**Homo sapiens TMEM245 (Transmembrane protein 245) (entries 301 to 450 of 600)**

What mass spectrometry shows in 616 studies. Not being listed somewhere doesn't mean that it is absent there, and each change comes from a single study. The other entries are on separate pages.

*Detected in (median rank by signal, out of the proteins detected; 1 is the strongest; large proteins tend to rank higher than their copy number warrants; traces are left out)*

• WM239A cells: #3800 of 7200 (1 study)
• THP-1 cells: #3500 of 6200 (5 studies, 2600 to 4000)
• pleura: #3300 of 5500 (1 study)
• dentate gyrus: #3100 of 4900 (1 study)
• pancreatic duct-like organoids: #3200 of 5200 (2 studies, 2200 to 4300)
• prefrontal cortex: #4100 of 8500 (1 study)
• dermal fibroblasts: #3400 of 5800 (7 studies, 1800 to 4000)
• differentiated neural progenitor cells: #3500 of 5900 (1 study)
• GAMG cells: #3800 of 7000 (2 studies, 3200 to 4400)
• SU.86.86 cells: #4000 of 7900 (1 study)
• cardiac endothelial cells: #4200 of 8400 (1 study)
• Ishikawa cells: #3300 of 5400 (2 studies, 2600 to 4100)
• white matter: #3800 of 6900 (1 study)
• HPNE cells: #3200 of 4900 (1 study)
• GP2d cells: #3600 of 6200 (1 study)
• acute myeloid leukemia cells: #3000 of 4300 (1 study)
• monocyte-derived macrophages: #3400 of 5500 (2 studies, 2900 to 3900)
• patient-derived tumoroids: #3700 of 6600 (1 study)
• 293T cells: #4000 of 7600 (1 study)
• MOLT-4 cells: #3600 of 6100 (1 study)
• cultured adipocytes: #3600 of 6000 (1 study)
• EGI-1 cells: #3500 of 5800 (1 study)
• HUVEC: #4000 of 7500 (4 studies, 3100 to 4700)
• SNU-387 cells: #3700 of 6300 (2 studies, 3100 to 4200)
• iPSC-derived midbrain dopaminergic neurons: #3800 of 6800 (2 studies, 3000 to 4600)
• foreskin fibroblasts: #4400 of 9000 (1 study)
• prostate cancer cells: #4300 of 8400 (2 studies, 3300 to 5200)
• A549 cells (Homo sapiens with Severe acute respiratory syndrome coronavirus 2): #3500 of 5500 (2 studies, 2500 to 4400)
• colorectal cancer organoids: #3700 of 6300 (2 studies, 3100 to 4300)
• EA.hy926 cells: #4100 of 7900 (2 studies, 4000 to 4300)
• 22Rv1 cells: #4000 of 7300 (1 study)
• exocrine pancreas parenchyma: #3600 of 5900 (1 study)
• KURAMOCHI cells: #3400 of 5100 (1 study)
• colon organoids: #4100 of 7500 (1 study)
• A549 cells (Homo sapiens with Human adenovirus C serotype 5): #3500 of 5600 (1 study)
• telencephalic organoids: #3600 of 5900 (1 study)
• 293T cells (Homo sapiens with Severe acute respiratory syndrome coronavirus 2): #4100 of 7600 (1 study)
• KM12L4a cells: #3600 of 5600 (1 study)
• SH-SY5Y cells: #4100 of 7500 (11 studies, middle half 3800 to 4800)
• A-498 cells: #4100 of 7400 (1 study)
• endothelial colony forming cells: #4400 of 8300 (1 study)
• kidney tubulointerstitium: #4000 of 6800 (1 study)
• SW620 cells: #4000 of 6800 (3 studies, 2900 to 4400)
• BLM cells: #4300 of 7700 (1 study)
• pancreatic neuroendocrine neoplasm: #4100 of 7000 (1 study)
• BT-20 cells: #4400 of 8100 (1 study)
• induced pluripotent stem cells: #4300 of 7900 (8 studies, middle half 4100 to 4600)
• OECM-1 cells: #4000 of 6700 (1 study)
• organotypic epidermis: #4000 of 6700 (1 study)
• liver metastasis: #4100 of 7000 (1 study)
• LS180 cells: #5200 of 11000 (1 study)
• embryonic stem cells: #4500 of 8100 (4 studies, 3100 to 5000)
• CaOV3 cells: #3500 of 5000 (1 study)
• SKOV3-IP1 cells: #3900 of 6300 (1 study)
• colon goblet cells: #4100 of 6800 (1 study)
• iPSC-derived dopaminergic neurons: #4700 of 8800 (1 study)
• peripheral blood leukemia cells: #3700 of 5500 (1 study)
• A375 cells: #4000 of 6400 (8 studies, middle half 2800 to 4400)
• OV231 cells: #4200 of 7200 (1 study)
• NALM-6 cells: #4500 of 8100 (1 study)
• HEK293 cells: #4300 of 7300 (18 studies, middle half 3400 to 5200)
• U2OS cells: #4100 of 6700 (7 studies, 2500 to 5300)
• jejunal mucosa: #4000 of 6400 (1 study)
• HEL cells: #3800 of 5500 (1 study)
• NCI-H1975 cells: #4600 of 7900 (1 study)
• lung endothelial cells: #4800 of 8500 (1 study)
• aortic endothelial cells: #4800 of 8600 (1 study)
• HFFF-TERT fibroblasts (Homo sapiens with Human betaherpesvirus 5): #4400 of 7000 (2 studies, 3300 to 5400)
• kidney endothelial cells: #4800 of 8500 (1 study)
• brain endothelial cells: #4800 of 8500 (1 study)
• MRC-5 cells (Homo sapiens with Simian adenovirus Y25 with Severe acute respiratory syndrome coronavirus 2): #4000 of 5900 (1 study)
• MRC-5 cells: #4100 of 5900 (1 study)
• renal proximal tubular epithelial cells (Homo sapiens with BK polyomavirus): #4300 of 6400 (1 study)
• ovarian tumor: #4600 of 7300 (3 studies, 4400 to 5100)
• induced neurons: #4500 of 7000 (4 studies, 2100 to 4700)
• renal proximal tubular epithelial cells: #4300 of 6400 (1 study)
• Merkel cell carcinoma xenograft tumor (Homo sapiens with Mus musculus): #5600 of 11000 (1 study)
• CD34+ hematopoietic stem/progenitor cells: #4500 of 7000 (1 study)
• medulloblastoma tumor: #5000 of 8300 (1 study)
• breast: #4700 of 7300 (1 study)
• KBM-7 cells: #4800 of 7500 (1 study)
• TT cells: #5000 of 8100 (1 study)
• articular chondrocytes: #4700 of 7200 (1 study)
• H460 cells: #4500 of 6500 (1 study)
• mesangial cells: #4600 of 6800 (1 study)
• iPSC-derived macrophages: #5400 of 9100 (1 study)
• transplanted colon organoids: #4600 of 6700 (1 study)
• cancer cell lines: #4600 of 6600 (1 study)
• SEM cells: #5100 of 8100 (1 study)
• medulloblastoma: #5000 of 7700 (2 studies, 4900 to 5000)
• embryoid bodies: #4800 of 7200 (1 study)
• kidney tubular epithelial cells: #5500 of 9200 (1 study)
• trophectoderm-like cells: #5300 of 8600 (1 study)
• lentoid bodies: #5400 of 8700 (1 study)
• LM2 cells: #5000 of 7400 (1 study)
• MEL202 R625G-DEG cells: #5200 of 7900 (1 study)
• leukemic stem/progenitor cells: #5100 of 7800 (1 study)
• osteoblasts: #4900 of 7100 (1 study)
• NCI-H929 cells: #5400 of 8500 (1 study)
• 1321N1 cells: #6100 of 11000 (1 study)
• HFFF-TERT fibroblasts (Homo sapiens with human cytomegalovirus): #5100 of 7300 (1 study)
• MD55A3 cells: #5200 of 7700 (1 study)
• SK-MEL-147 cells: #5400 of 8000 (1 study)
• KYSE-270 cells: #5500 of 8300 (1 study)
• JJN-3 cells: #5700 of 8400 (1 study)
• colorectal tumor: #6300 of 10000 (1 study)

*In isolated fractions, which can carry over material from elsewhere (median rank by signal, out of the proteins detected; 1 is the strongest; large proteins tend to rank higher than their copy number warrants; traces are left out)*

• HEK293T cells, REEP5-positive ER membrane vesicles: #280 of 3700 (1 study)
• HEK293T cells, SEC61b-positive ER membrane vesicles: #260 of 1700 (1 study)
• HEK293F cells, cytosol: #420 of 2900 (1 study)
• P493-6 cells, membranes: #510 of 2700 (1 study)
• Caco-2 cells, membranes: #510 of 2600 (1 study)
• retinal pigment epithelium, mitochondria-enriched fraction: #770 of 4100 (1 study)
• glioblastoma cells, mitochondria-associated membranes: #1100 of 7500 (1 study)
• glomerulus, cellular fraction: #610 of 2300 (1 study)
• MDA-MB-231 cells, membranes: #870 of 4300 (1 study)
• MRC-5 cells, membranes: #780 of 2800 (1 study)
• cerebral cortex, microvessels: #1500 of 6100 (1 study)
• cerebral cortex, synaptoneurosomes: #1600 of 5400 (1 study)

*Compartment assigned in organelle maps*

• endoplasmic reticulum: Flp-In 293 cells, MRC-5 cells, fibroblasts, U2OS cells, liver, HEK293 cells, SGBS adipocytes, THP-1 cells, iNeurons, A549 cells

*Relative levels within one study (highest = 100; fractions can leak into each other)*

• hCMEC/D3 cells crude membranes 100, hCMEC/D3 cells plasma membrane 80, HBMEC/ciB cells crude membranes 67, HBMEC/ciB cells plasma membrane 47
• SUM185PE cells 100, MDA-MB-231 cells 68, HCC2157 cells 54, HCC1937 cells 48, down to MDA-MB-453 cells 26
• SK-MEL-3 cells 100, SH-4 cells 79, G-361 cells 76, RPMI-7951 cells 64, down to A375 cells 32
• COG-LL-394h cells 100, SUP-B15 cells 88, LC4-1 cells 86, ALL-PO cells 84, down to BE-13 cells 35
• SU.86.86 cells 100, TT cells 56, KYSE-270 cells 38, COR-L24 cells 26
• Caco-2 cells membranes 100, PNT2 cells membranes 29, SK-BR-3 cells membranes 10
• CAL-33 cells 100, Jurkat cells 88, SK-N-AS cells 64, HEK293T cells 34
• adipocytes 100, white adipose tissue 65, stromal vascular fraction 36
• RPE1 cells 100, U2OS cells 84, HCT116 cells 59, HEK293T cells 39
• Panc 10.05 cells 100, HPAC cells 78, PANC-1 cells 54, AsPC-1 cells 41, down to SW1990 cells 6
• MOLM-16 cells 100, K562 cells 60, NOMO-1 cells 47
• MDA-MB-231 cells 100, MCF10A cells 51, BT-549 cells 46
• fractions of HEK293T cells: REEP5-positive ER membrane vesicles 100, microsomes 8, whole 2
• fractions of HEK293T cells: SEC61b-positive ER membrane vesicles 100, microsomes 13, whole 5
• fractions of MDA-MB-231 cells: motile vesicles 100, large extracellular vesicles 59, blebbisomes 42, small extracellular vesicles 2

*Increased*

• riboflavin-deficient vs 1 µM riboflavin medium, 144 h — human A375 melanoma cells — 1.7x (n=5)
• osteogenic induction for 14 days vs growth medium (day 0), mock control cells — human ASC/TERT1 adipose-derived mesenchymal stem cells carrying an empty vector — 1.8x (n=3)
• adipogenic differentiation (14 days) vs undifferentiated — human bone marrow-derived mesenchymal stromal cells expanded in culture — 4.5x (n=5)
• day 25 vs day 0 of differentiation — human cerebral organoids derived from stem cells — 1.3x (n=4)
• cortical organoids (IDMA medium) vs undifferentiated iPSCs — 10-week cortical organoids differentiated from human induced pluripotent stem cells vs human induced pluripotent stem cells (UCLiOO017-A-1 line) — 4x (n=3)
• cortical organoids (BrainPhys medium) vs undifferentiated iPSCs — 10-week cortical organoids differentiated from human induced pluripotent stem cells vs human induced pluripotent stem cells (UCLiOO017-A-1 line) — 1.9x (n=3)
• 17-AAG vs DMSO, in CHIP knockout cells — human cultured cell line — 2.5x (n=3)
• Torin plus ATR inhibitor vs Torin alone — cultured human cells (FamB set) — 1.4x (n=4)
• doxycycline-induced anti-PRSS35 shRNA vs anti-PRSS35 shRNA without doxycycline (DMSO) — extracellular matrix purified from cultured human dermal fibroblasts with inducible shRNA, treated with sorbitol — 1.9x (n=3)
• rosiglitazone vs solvent control — adipocytes differentiated in culture from stromal vascular fraction cells of human subcutaneous adipose tissue — 1.9x (n=7)
• 40 µM berberine vs DMSO control — human DLD-1 colon cancer cells — 2.2x (n=3, technical repeats)
• embryoid body differentiation vs undifferentiated stem cells — embryoid bodies differentiated from human H9 embryonic stem cells vs human H9 embryonic stem cells — 1.4x (n=3)
• embryoid body differentiation vs undifferentiated stem cells — embryoid bodies differentiated from human HS980 embryonic stem cells vs human HS980 embryonic stem cells — 1.5x (n=3)
• chronic heat stress 39 °C for 4 days vs 37 °C, wild type — human HEK293T cells — 1.5x (n=3)
• chronic heat stress 39 °C for 4 days vs 37 °C, Hsp90β knockout — human HEK293T cells — 1.6x (n=3)
• 14 days on 3D PDMS scaffolds vs day 0 — CD34-positive hematopoietic stem cells from mobilized peripheral blood of healthy donors, expanded in vitro — 1.7x (n=4)